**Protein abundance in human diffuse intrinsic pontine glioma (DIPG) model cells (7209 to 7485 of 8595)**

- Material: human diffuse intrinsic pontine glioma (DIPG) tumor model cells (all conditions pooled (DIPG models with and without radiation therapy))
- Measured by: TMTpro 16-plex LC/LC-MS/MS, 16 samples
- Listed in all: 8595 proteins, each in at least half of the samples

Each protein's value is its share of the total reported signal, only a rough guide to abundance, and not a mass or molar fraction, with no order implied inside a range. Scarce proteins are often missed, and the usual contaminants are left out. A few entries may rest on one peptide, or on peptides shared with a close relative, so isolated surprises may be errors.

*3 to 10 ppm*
gene	protein name
ABHD3	Phospholipase ABHD3
ACTMAP	Actin maturation protease
ADAMTS1	A disintegrin and metalloproteinase with thrombospondin motifs 1
ADCY9	Adenylate cyclase type 9
AMMECR1L	AMMECR1-like protein
ANKIB1	Ankyrin repeat and IBR domain-containing protein 1
ANKRD13A	Ankyrin repeat domain-containing protein 13A
ANKRD50	Ankyrin repeat domain-containing protein 50
APOL3	Apolipoprotein L3
ARHGAP29	Rho GTPase-activating protein 29
ARHGAP31	Rho GTPase-activating protein 31
ARHGEF10	Rho guanine nucleotide exchange factor 10
ARL10	ADP-ribosylation factor-like protein 10
ARL13B	ADP-ribosylation factor-like protein 13B
ARMCX5	Armadillo repeat-containing X-linked protein 5
ATG2A	Autophagy-related protein 2 homolog A
ATN1	Atrophin-1
ATP11B	Phospholipid-transporting ATPase IF
AXDND1	Axonemal dynein light chain domain-containing protein 1
B4DHU1	cDNA FLJ59120, moderately similar to Alpha-mannosidase 2C1
BAHCC1	BAH and coiled-coil domain-containing protein 1
BAP1	Ubiquitin carboxyl-terminal hydrolase BAP1
BCAR3	Breast cancer anti-estrogen resistance protein 3
BCOR-RARA	BCL6 corepressor/retinoic acid receptor alpha fusion protein
BIN3	Bridging integrator 3
BRCA1	Breast cancer type 1 susceptibility protein
BRMS1L	Breast cancer metastasis-suppressor 1-like protein
BRSK1	Serine/threonine-protein kinase BRSK1
BRWD1	Bromodomain and WD repeat-containing protein 1
C18orf21	UPF0711 protein C18orf21
C1GALT1	Glycoprotein-N-acetylgalactosamine 3-beta-galactosyltransferase 1
C3orf70	UPF0524 protein C3orf70
CAMKV	CaM kinase-like vesicle-associated protein
CARNMT1	Carnosine N-methyltransferase
CASKIN1	Caskin-1
CASP4	Caspase-4
CCDC126	Coiled-coil domain-containing protein 126
CCDC186	Coiled-coil domain-containing protein 186
CCDC82	Coiled-coil domain-containing protein 82
CCDC9B	Coiled-coil domain-containing protein 9B
CCNE2	G1/S-specific cyclin-E2
CDC42SE2	CDC42 small effector protein 2
CDH6	Cadherin-6
CDKN2B	Cyclin-dependent kinase 4 inhibitor B
CDKN2D	Cyclin-dependent kinase 4 inhibitor D
CDPF1	Cysteine-rich DPF motif domain-containing protein 1
CEP128	Centrosomal protein of 128 kDa
CEP152	Centrosomal protein of 152 kDa
CFAP97	Cilia- and flagella-associated protein 97
CGREF1	Cell growth regulator with EF hand domain protein 1
CHCHD5	Coiled-coil-helix-coiled-coil-helix domain-containing protein 5
CHML	Rab proteins geranylgeranyltransferase component A 2
CHRM3	Muscarinic acetylcholine receptor M3
CHURC1	Protein Churchill
CMTM4	CKLF-like MARVEL transmembrane domain-containing protein 4
CNKSR2	Connector enhancer of kinase suppressor of ras 2
CNOT8	CCR4-NOT transcription complex subunit 8
CNTRL	Centriolin
COL7A1	Collagen alpha-1(VII) chain
COX18	Cytochrome c oxidase assembly protein COX18, mitochondrial
CPEB4	Cytoplasmic polyadenylation element-binding protein 4
CRELD1	Protein disulfide isomerase CRELD1
CRISPLD1	Cysteine-rich secretory protein LCCL domain-containing 1
CTSZ	Cathepsin Z
CUL7	Cullin-7
CUTC_101492066_286aa	
DERL2	Derlin-2
DMWD	Dystrophia myotonica WD repeat-containing protein
DNAH2	Dynein axonemal heavy chain 2
DNAJC25	DnaJ homolog subfamily C member 25
DOCK11	Dedicator of cytokinesis protein 11
DPH2	2-(3-amino-3-carboxypropyl)histidine synthase subunit 2
DPP8	Dipeptidyl peptidase 8
DUS4L	tRNA-dihydrouridine(20a/20b) synthase [NAD(P)+]-like
ENPP1	Ectonucleotide pyrophosphatase/phosphodiesterase family member 1
EYA3	Protein phosphatase EYA3
FADS3	Fatty acid desaturase 3
FAIM	Fas apoptotic inhibitory molecule 1
FAM102B_109102804_437aa	
FAM171A1	Protein FAM171A1
FAM241B	Protein FAM241B
FAS	Tumor necrosis factor receptor superfamily member 6
FBXO44	F-box only protein 44
FCSK	L-fucose kinase
FERMT1	Fermitin family homolog 1
FGD1	FYVE, RhoGEF and PH domain-containing protein 1
FHIT	Bis(5'-adenosyl)-triphosphatase
FKBPL	FK506-binding protein-like
FLT3	Receptor-type tyrosine-protein kinase FLT3
FPGS	Folylpolyglutamate synthase, mitochondrial
FRMD4B	FERM domain-containing protein 4B
FRMD5	FERM domain-containing protein 5
FZD6	Frizzled-6
GALNT13	Polypeptide N-acetylgalactosaminyltransferase 13
GAS2L3	GAS2-like protein 3
GATM	Glycine amidinotransferase, mitochondrial
GFER	FAD-linked sulfhydryl oxidase ALR
GPRASP1	G-protein coupled receptor-associated sorting protein 1
GPX8	Probable glutathione peroxidase 8
GRAMD1B	Protein Aster-B
GUCY1A2	Guanylate cyclase soluble subunit alpha-2
H2BNB9	ETV6/INO80D fusion protein
HASPIN	Serine/threonine-protein kinase haspin
HPS6	BLOC-2 complex member HPS6
HSPB8	Heat shock protein beta-8
HSPBAP1	HSPB1-associated protein 1
IFT122	Intraflagellar transport protein 122 homolog
IFT172	Intraflagellar transport protein 172 homolog
IFT70A	Intraflagellar transport protein 70A
IFT70B	Intraflagellar transport protein 70B
ING2	Inhibitor of growth protein 2
INPP5A	Inositol polyphosphate-5-phosphatase A
INTU	Protein inturned
IP6K1	Inositol hexakisphosphate kinase 1
ITGA9	Integrin alpha-9
KAT2B	Histone acetyltransferase KAT2B
KCTD1	BTB/POZ domain-containing protein KCTD1
KCTD2	BTB/POZ domain-containing protein KCTD2
KDELR1	ER lumen protein-retaining receptor 1
KIF26B	Kinesin-like protein KIF26B
KLF16	Krueppel-like factor 16
LAMB4	Laminin subunit beta-4
LIAT1	Protein LIAT1
LIN52	Protein lin-52 homolog
LMTK3	Serine/threonine-protein kinase LMTK3
LOX	Protein-lysine 6-oxidase
LPCAT4	Lysophospholipid acyltransferase LPCAT4
MACROD2	ADP-ribose glycohydrolase MACROD2
MAGEA10	Melanoma-associated antigen 10
MAP3K6	Mitogen-activated protein kinase kinase kinase 6
MAP4K3	Mitogen-activated protein kinase kinase kinase kinase 3
MAST3	Microtubule-associated serine/threonine-protein kinase 3
MCM10	Protein MCM10 homolog
MCRS1	Microspherule protein 1
MED11	Mediator of RNA polymerase II transcription subunit 11
MED31	Mediator of RNA polymerase II transcription subunit 31
METTL17	Ribosome assembly protein METTL17, mitochondrial
MICALL2	MICAL-like protein 2
MIER3	Mesoderm induction early response protein 3
MPLKIP	M-phase-specific PLK1-interacting protein
MRPS21	Small ribosomal subunit protein bS21m
MTRF1L	Peptide chain release factor 1-like, mitochondrial
MTURN	Maturin
MYSM1	Deubiquitinase MYSM1
NADH6	NADH-ubiquinone oxidoreductase chain 6
NANOS1	Nanos homolog 1
NARF	Nuclear prelamin A recognition factor
NBR1	Next to BRCA1 gene 1 protein
NDOR1	NADPH-dependent diflavin oxidoreductase 1
NDUFB2	NADH dehydrogenase [ubiquinone] 1 beta subcomplex subunit 2, mitochondrial
NEIL2	Endonuclease 8-like 2
NFATC2IP	NFATC2-interacting protein
NFKBIB	NF-kappa-B inhibitor beta
NGRN	Neugrin
NKAPD1	Uncharacterized protein NKAPD1
NLGN3	Neuroligin-3
NOS1	Nitric oxide synthase 1
OSBP2	Oxysterol-binding protein 2
OTUD5	OTU domain-containing protein 5
OXLD1	Oxidoreductase-like domain-containing protein 1
PARG	Poly(ADP-ribose) glycohydrolase
PASK	PAS domain-containing serine/threonine-protein kinase
PBX3	Pre-B-cell leukemia transcription factor 3
PCMTD2	Protein-L-isoaspartate O-methyltransferase domain-containing protein 2
PCOLCE2	Procollagen C-endopeptidase enhancer 2
PDCD7	Programmed cell death protein 7
PDE10A	cAMP and cAMP-inhibited cGMP 3',5'-cyclic phosphodiesterase 10A
PDE1B	Dual specificity calcium/calmodulin-dependent 3',5'-cyclic nucleotide phosphodiesterase 1B
PDLIM4	PDZ and LIM domain protein 4
PECR	Peroxisomal trans-2-enoyl-CoA reductase
PHAF1	Phagosome assembly factor 1
PHKA1	Phosphorylase b kinase regulatory subunit alpha, skeletal muscle isoform
PI4K2B	Phosphatidylinositol 4-kinase type 2-beta
PIEZO1	Piezo-type mechanosensitive ion channel component 1
PIP4P2	Type 2 phosphatidylinositol 4,5-bisphosphate 4-phosphatase
PKP4	Plakophilin-4
PLEKHG1	Pleckstrin homology domain-containing family G member 1
PLEKHG2	Pleckstrin homology domain-containing family G member 2
PNMA8A	Paraneoplastic antigen-like protein 8A
POLR3H	DNA-directed RNA polymerase III subunit RPC8
POMGNT1	Protein O-linked-mannose beta-1,2-N-acetylglucosaminyltransferase 1
POP7	Ribonuclease P protein subunit p20
PPP1R1B	Protein phosphatase 1 regulatory subunit 1B
PPP1R35	Protein phosphatase 1 regulatory subunit 35
PPP1R3D	Protein phosphatase 1 regulatory subunit 3D
PPP1R3F	Protein phosphatase 1 regulatory subunit 3F
PPRC1	Peroxisome proliferator-activated receptor gamma coactivator-related protein 1
PRKG2	cGMP-dependent protein kinase 2
PRR11	Proline-rich protein 11
PYCARD	Apoptosis-associated speck-like protein containing a CARD
RAB11FIP3	Rab11 family-interacting protein 3
RAB40C	Ras-related protein Rab-40C
RAB5IF	GEL complex subunit OPTI
RCCD1	RCC1 domain-containing protein 1
RDH10	Retinol dehydrogenase 10
REPIN1	DNA-binding protein REPIN1
RETREG2	Reticulophagy regulator 2
RHBDD3	Rhomboid domain-containing protein 3
RHOT1	Mitochondrial Rho GTPase 1
RIOK2	Serine/threonine-protein kinase RIO2
RIOX1	Ribosomal oxygenase 1
RLIM	E3 ubiquitin-protein ligase RLIM
RMDN2	Regulator of microtubule dynamics protein 2
RNF10	E3 ubiquitin-protein ligase RNF10
RPUSD3	Mitochondrial mRNA pseudouridine synthase RPUSD3
RRAD	GTP-binding protein RAD
RTTN	Rotatin
RUSC1	AP-4 complex accessory subunit RUSC1
S100A10	Protein S100-A10
SAC3D1	SAC3 domain-containing protein 1
SCAP	Sterol regulatory element-binding protein cleavage-activating protein
SELENOT	Thioredoxin reductase-like selenoprotein T
SFR1	Swi5-dependent recombination DNA repair protein 1 homolog
SGO1	Shugoshin 1
SH2B1	SH2B adapter protein 1
SHB	SH2 domain-containing adapter protein B
SINHCAF	SIN3-HDAC complex-associated factor
SIRT6	NAD-dependent protein deacylase sirtuin-6
SLC25A26	Mitochondrial S-adenosylmethionine carrier protein
SLC25A44	Solute carrier family 25 member 44
SLC26A11	Sodium-independent sulfate anion transporter
SLC2A8	Solute carrier family 2, facilitated glucose transporter member 8
SMIM13	Small integral membrane protein 13
SMPD2	Sphingomyelin phosphodiesterase 2
SMURF2	E3 ubiquitin-protein ligase SMURF2
SNX29	Sorting nexin-29
SOD3	Extracellular superoxide dismutase [Cu-Zn]
SOS2	Son of sevenless homolog 2
SP1	Transcription factor Sp1
SP110	Sp110 nuclear body protein
SP2	Transcription factor Sp2
SRCIN1	SRC kinase signaling inhibitor 1
SSH1	Protein phosphatase Slingshot homolog 1
STK33	Serine/threonine-protein kinase 33
TAF8	Transcription initiation factor TFIID subunit 8
TENT4A	Terminal nucleotidyltransferase 4A
TFB1M	Dimethyladenosine transferase 1, mitochondrial
TGFB2	Transforming growth factor beta-2 proprotein
TIMM17B	Mitochondrial import inner membrane translocase subunit Tim17-B
TMEM128	Transmembrane protein 128
TMEM132A	Transmembrane protein 132A
TMEM161B	Transmembrane protein 161B
TMTC2	Protein O-mannosyl-transferase TMTC2
TNFAIP1	BTB/POZ domain-containing adapter for CUL3-mediated RhoA degradation protein 2
TNFAIP8	Tumor necrosis factor alpha-induced protein 8
TNFRSF10B	Tumor necrosis factor receptor superfamily member 10B
TRAPPC14	Trafficking protein particle complex subunit 14
TRIM68	E3 ubiquitin-protein ligase TRIM68
TRMT61B	tRNA (adenine(58)-N(1))-methyltransferase, mitochondrial
TSEN15	tRNA-splicing endonuclease subunit Sen15
TSHZ1	Teashirt homolog 1
TSPYL5_98290128_436aa	
TUB	Tubby protein homolog
TUBGCP5	Gamma-tubulin complex component 5
TUFT1	Tuftelin
TXLNB	Beta-taxilin
UEVLD	Ubiquitin-conjugating enzyme E2 variant 3
VCPKMT	Protein N-lysine methyltransferase METTL21D
VEZF1	Vascular endothelial zinc finger 1
VGLL2	Transcription cofactor vestigial-like protein 2
VPS41	Vacuolar protein sorting-associated protein 41 homolog
VPS54	Vacuolar protein sorting-associated protein 54
WIPI1	WD repeat domain phosphoinositide-interacting protein 1
WWTR1	WW domain-containing transcription regulator protein 1
XPA	DNA repair protein complementing XP-A cells
YIF1A	Protein YIF1A
YIPF6	Protein YIPF6
ZBTB2	Zinc finger and BTB domain-containing protein 2
ZBTB38	Zinc finger and BTB domain-containing protein 38
ZFC3H1	Zinc finger C3H1 domain-containing protein
ZNF143	Zinc finger protein 143
ZNF160	Zinc finger protein 160
ZNF185	Zinc finger protein 185
ZNF507	Zinc finger protein 507
ZNF8	Zinc finger protein 8
ZXDC	Zinc finger protein ZXDC
ZZZ3	ZZ-type zinc finger-containing protein 3